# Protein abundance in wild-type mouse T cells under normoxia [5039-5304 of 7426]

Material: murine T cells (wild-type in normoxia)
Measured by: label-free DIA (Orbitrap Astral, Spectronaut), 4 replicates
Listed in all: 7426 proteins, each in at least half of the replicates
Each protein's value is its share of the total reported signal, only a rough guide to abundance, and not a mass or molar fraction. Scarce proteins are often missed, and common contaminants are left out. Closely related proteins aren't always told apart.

Pex1 [Q5BL07]: 11 ppm
Mtrr [Q8C1A3]: 11 ppm
Cyp2s1 [Q9DBX6]: 11 ppm
Pde6d [O55057]: 11 ppm
Hax1 [O35387]: 11 ppm
Pan3 [Q640Q5]: 11 ppm
Rrm2b [Q6PEE3]: 11 ppm
Elf2 [Q9JHC9]: 11 ppm
Timm21 [Q8CCM6]: 11 ppm
Dph6 [Q9CQ28]: 11 ppm
Med8 [Q9D7W5]: 11 ppm
Dgkh [D3YXJ0]: 11 ppm
Oxnad1 [Q8VE38]: 11 ppm
Zbtb11 [G5E8B9]: 11 ppm
Prmt9 [Q3U3W5]: 11 ppm
Fbxo7 [Q3U7U3]: 11 ppm
Ergic2 [Q9CR89]: 11 ppm
Gba2 [Q69ZF3]: 11 ppm
Fscn1 [Q61553]: 11 ppm
Tmem131l [Q3U3D7]: 11 ppm
Eif2ak4 [Q9QZ05]: 11 ppm
Znf106 [O88466]: 11 ppm
Bbx [Q8VBW5]: 11 ppm
Zdhhc13 [Q9CWU2]: 11 ppm
Mcrip2 [Q9CQB2]: 11 ppm
Trim59 [Q922Y2]: 11 ppm
Dhx34 [Q9DBV3]: 11 ppm
Slfn1 [Q9Z0I7]: 11 ppm
Eapp [Q5BU09]: 11 ppm
Tnfaip3 [Q60769]: 11 ppm
Map3k1 [P53349]: 11 ppm
Zhx1 [P70121]: 11 ppm
Ripk2 [P58801]: 11 ppm
Camk1d [Q8BW96]: 11 ppm
Tbck [Q8BM85]: 11 ppm
Gcc2 [Q8CHG3]: 11 ppm
Q5EBG8 Uncharacterized protein C1orf50 homolog: 11 ppm
Rbks [Q8R1Q9]: 11 ppm
Caap1 [Q8VDY9]: 11 ppm
Tsen34 [Q8BMZ5]: 11 ppm
Dennd1b [Q3U1T9]: 11 ppm
Kmt2a [P55200]: 11 ppm
Kat6a [Q8BZ21]: 11 ppm
Znf511 [Q6P0X2]: 11 ppm
Selenos [Q9BCZ4]: 11 ppm
Mtss1 [Q8R1S4]: 11 ppm
Dguok [Q9QX60]: 11 ppm
Tubb2b [Q9CWF2]: 11 ppm
Mtmr4 [Q91XS1]: 11 ppm
Gramd4 [Q8CB44]: 11 ppm
Klrk1 [O54709]: 11 ppm
Cox7b [P56393]: 11 ppm
Hsf1 [P38532]: 11 ppm
Afg2b [A0A7N9VSG0]: 11 ppm
Hps3 [Q91VB4]: 11 ppm
Scyl3 [Q9DBQ7]: 11 ppm
Cd226 [Q8K4F0]: 11 ppm
Naf1 [Q3UMQ8]: 11 ppm
Dennd3 [A2RT67]: 11 ppm
Vars2 [Q3U2A8]: 11 ppm
Ska1 [Q9CPV1]: 11 ppm
Poc5 [Q9DBS8]: 11 ppm
Casp8ap2 [Q9WUF3]: 11 ppm
Rb1cc1 [Q9ESK9]: 11 ppm
Yaf2 [Q99LW6]: 11 ppm
Acss1 [Q99NB1]: 11 ppm
Kit [P05532]: 11 ppm
Dalrd3 [Q6PJN8]: 11 ppm
Ifi203 [O35368]: 11 ppm
Calcoco1 [Q8CGU1]: 11 ppm
Kansl1 [Q80TG1]: 10 ppm
Fkbp11 [Q9D1M7]: 10 ppm
Ddhd2 [Q80Y98]: 10 ppm
Bcor [Q8CGN4]: 10 ppm
Trim14 [Q8BVW3]: 10 ppm
Cenpt [Q3TJM4]: 10 ppm
Ccnl1 [Q52KE7]: 10 ppm
Decr2 [Q9WV68]: 10 ppm
Ing1 [Q9QXV3]: 10 ppm
Enpp4 [Q8BTJ4]: 10 ppm
Ap1s3 [Q7TN05]: 10 ppm
Kbtbd2 [G3X9X1]: 10 ppm
Znf771 [Q8BJ90]: 10 ppm
Akap8l [Q9R0L7]: 10 ppm
Cd69 [P37217]: 10 ppm
Ccr7 [P47774]: 10 ppm
Q9CQ90 Uncharacterized protein C9orf85 homolog: 10 ppm
Ccnc [Q62447]: 10 ppm
Mtg1 [Q8R2R6]: 10 ppm
Necap1 [Q9CR95]: 10 ppm
Mctp2 [Q5RJH2]: 10 ppm
Aqp9 [Q9JJJ3]: 10 ppm
Iqcb1 [Q8BP00]: 10 ppm
Nek1 [P51954]: 10 ppm
Krit1 [Q6S5J6]: 10 ppm
Katna1 [Q9WV86]: 10 ppm
Banp [Q8VBU8]: 10 ppm
Macrod1 [Q922B1]: 10 ppm
Tprn [A2AI08]: 10 ppm
Mcu [Q3UMR5]: 10 ppm
Nrde2 [Q80XC6]: 10 ppm
Zfp292 [Q9Z2U2]: 10 ppm
Ormdl1 [Q921I0]: 10 ppm
Cacul1 [Q8R0X2]: 10 ppm
Trappc10 [Q3TLI0]: 10 ppm
Sinhcaf [Q8C8M1]: 10 ppm
Peak1 [Q69Z38]: 10 ppm
Unc93b1 [Q8VCW4]: 10 ppm
Pgs1 [Q8BHF7]: 10 ppm
Arhgef18 [Q6P9R4]: 10 ppm
Tmem97 [Q8VD00]: 10 ppm
Rnf220 [Q6PDX6]: 10 ppm
Dnaaf2 [Q8BPI1]: 10 ppm
Ttc9c [Q810A3]: 10 ppm
Csrp2 [P97314]: 10 ppm
Zdhhc18 [Q5Y5T2]: 10 ppm
Coq3 [Q8BMS4]: 10 ppm
Dpagt1 [P42867]: 10 ppm
Tax1bp3 [Q9DBG9]: 10 ppm
Eme1 [Q8BJW7]: 10 ppm
Samd1 [D3YXK1]: 10 ppm
Mlxip [Q2VPU4]: 10 ppm
Pias1 [O88907]: 10 ppm
Akirin2 [B1AXD8]: 10 ppm
Filip1l [Q6P6L0]: 10 ppm
Commd1 [Q8K4M5]: 10 ppm
Sdhaf4 [Q8BTE0]: 10 ppm
Fastkd2 [Q922E6]: 10 ppm
Tspan31 [Q9CQ88]: 10 ppm
Pdlim7 [Q3TJD7]: 10 ppm
Smg5 [Q6ZPY2]: 10 ppm
Ehbp1l1 [Q99MS7]: 10 ppm
Tyw1 [Q8BJM7]: 10 ppm
Pbxip1 [Q3TVI8]: 10 ppm
Mapk9 [Q9WTU6]: 10 ppm
Polr3d [Q91WD1]: 10 ppm
Tor1aip2 [Q8BYU6]: 10 ppm
Mlst8 [Q9DCJ1]: 10 ppm
Uvrag [Q8K245]: 10 ppm
Vcpkmt [Q8C436]: 10 ppm
Zfp2 [P08043]: 10 ppm
Nme3 [Q9WV85]: 10 ppm
Cenpi [Q8K1K4]: 10 ppm
Afdn [Q9QZQ1]: 10 ppm
Kbtbd4 [Q8R179]: 10 ppm
Stx16 [Q8BVI5]: 10 ppm
Pex5 [O09012]: 10 ppm
Akt1s1 [Q9D1F4]: 10 ppm
Ctdnep1 [Q3TP92]: 10 ppm
Dpcd [Q8BPA8]: 10 ppm
Trim27 [Q62158]: 10 ppm
Trim34a [Q99PP6]: 10 ppm
Cmip [Q9D486]: 10 ppm
Hint3 [Q9CPS6]: 10 ppm
Bag3 [Q9JLV1]: 10 ppm
Papss2 [O88428]: 10 ppm, detected in 3 of 4
Cd27 [P41272]: 10 ppm
Ccdc127 [Q3TC33]: 10 ppm
Fbxo5 [Q7TSG3]: 10 ppm
Mib1 [Q80SY4]: 9.9 ppm
Mtif2 [Q91YJ5]: 9.9 ppm
Rab33b [O35963]: 9.9 ppm
Mief1 [Q8BGV8]: 9.9 ppm
Hps6 [Q8BLY7]: 9.9 ppm
Ska2 [Q9CR46]: 9.9 ppm
Brap [Q99MP8]: 9.9 ppm
Lman2l [P59481]: 9.9 ppm
Sytl2 [Q99N50]: 9.9 ppm
Tnks1bp1 [P58871]: 9.9 ppm
Mplkip [Q9D011]: 9.9 ppm
Lsm10 [Q8QZX5]: 9.9 ppm
Ctu1 [Q99J10]: 9.9 ppm
Fam120b [Q6RI63]: 9.9 ppm
Ubl3 [Q9Z2M6]: 9.8 ppm
Q5XFZ0 UPF0711 protein C18orf21 homolog: 9.8 ppm
Arhgap12 [Q8C0D4]: 9.8 ppm
Notch2 [O35516]: 9.8 ppm
Kiaa0319l [Q8K135]: 9.8 ppm
Haao [Q78JT3]: 9.8 ppm
Mutyh [Q99P21]: 9.8 ppm
Cep41 [Q99NF3]: 9.8 ppm
Bcl2l11 [O54918]: 9.8 ppm
Tmem256 [Q5F285]: 9.8 ppm
Tcf20 [Q9EPQ8]: 9.8 ppm
Map3k2 [Q61083]: 9.8 ppm
Adat3 [Q6PAT0]: 9.8 ppm
Scamp2 [Q9ERN0]: 9.8 ppm
Hsbp1 [Q9CQZ1]: 9.8 ppm
Setd6 [Q9CWY3]: 9.8 ppm
Maoa [Q64133]: 9.8 ppm
Nudt7 [Q99P30]: 9.7 ppm
Ilrun [Q3TT38]: 9.7 ppm
Wdr45b [Q9CR39]: 9.7 ppm
Plxnc1 [Q9QZC2]: 9.7 ppm
Slc12a4 [Q9JIS8]: 9.7 ppm
Pgm2l1 [Q8CAA7]: 9.7 ppm
Txlng [Q8BHN1]: 9.7 ppm
Chchd1 [Q9CQA6]: 9.7 ppm
Thap12 [Q9CUX1]: 9.7 ppm
Ark2n [Q8BH50]: 9.7 ppm
Fignl1 [Q8BPY9]: 9.7 ppm
Arfrp1 [Q8BXL7]: 9.7 ppm
Rufy3 [Q9D394]: 9.7 ppm
Ccne1 [Q61457]: 9.6 ppm
Zfyve26 [Q5DU37]: 9.6 ppm
Fcsk [Q7TMC8]: 9.6 ppm
Zfand1 [Q8BFR6]: 9.6 ppm
Sacs [Q9JLC8]: 9.6 ppm
Fbxo30 [Q8BJL1]: 9.6 ppm
Aptx [Q7TQC5]: 9.6 ppm
Mmab [Q9D273]: 9.6 ppm
Fam3a [Q9D8T0]: 9.6 ppm
Rusc1 [Q8BG26]: 9.6 ppm
Tet2 [Q4JK59]: 9.6 ppm
Rnasel [Q05921]: 9.6 ppm
Yeats2 [Q3TUF7]: 9.6 ppm
Lin52 [Q8CD94]: 9.6 ppm
Zftraf1 [P0DW87]: 9.6 ppm
Mfn2 [Q80U63]: 9.6 ppm
Gpcpd1 [Q8C0L9]: 9.6 ppm
Triobp [Q99KW3]: 9.6 ppm
Dcxr [Q91X52]: 9.5 ppm
Aspm [Q8CJ27]: 9.5 ppm
Dnajb12 [Q9QYI4]: 9.5 ppm
Nadk [P58058]: 9.5 ppm
Cebpg [P53568]: 9.5 ppm
Cep63 [Q3UPP8]: 9.5 ppm
Fbrs [Q8R089]: 9.5 ppm
Suv39h2 [Q9EQQ0]: 9.5 ppm
Trit1 [Q80UN9]: 9.5 ppm
Parp16 [Q7TMM8]: 9.5 ppm
Rbm45 [Q8BHN5]: 9.5 ppm
Abhd14b [Q8VCR7]: 9.5 ppm
Engase [Q8BX80]: 9.5 ppm
Taok2 [Q6ZQ29]: 9.5 ppm
Lrrk1 [Q3UHC2]: 9.5 ppm
Wdr90 [Q6ZPG2]: 9.5 ppm
Fgd6 [Q69ZL1]: 9.4 ppm
Pomp [Q9CQT5]: 9.4 ppm
Brf1 [Q8CFK2]: 9.4 ppm
Vamp4 [O70480]: 9.4 ppm
Cdkn2d [Q60773]: 9.4 ppm
Tango6 [Q8C3S2]: 9.4 ppm
Cwf19l2 [Q8BG79]: 9.4 ppm
Cuedc2 [Q9CXX9]: 9.4 ppm
Cpeb4 [Q7TN98]: 9.4 ppm
Kansl3 [A2RSY1]: 9.4 ppm
Selenok [Q9JLJ1]: 9.4 ppm
Pcmtd2 [Q8BHD8]: 9.4 ppm
Vhl [P40338]: 9.4 ppm
Rps6kb2 [Q9Z1M4]: 9.4 ppm
Cars2 [Q8BYM8]: 9.4 ppm
Erlin1 [Q91X78]: 9.4 ppm
Dgat1 [Q9Z2A7]: 9.4 ppm
Minpp1 [Q9Z2L6]: 9.4 ppm
Polr1h [Q791N7]: 9.4 ppm
Angel2 [Q8K1C0]: 9.4 ppm
Xpnpep3 [B7ZMP1]: 9.4 ppm
Mrpl35 [Q9CQL6]: 9.4 ppm
Rab29 [Q91YQ1]: 9.4 ppm
Haspin [Q9Z0R0]: 9.3 ppm
Ccdc117 [Q6PB51]: 9.3 ppm
Numbl [O08919]: 9.3 ppm
Tbc1d8b [A3KGB4]: 9.3 ppm
Zfp91 [Q62511]: 9.3 ppm
Wdr7 [Q920I9]: 9.3 ppm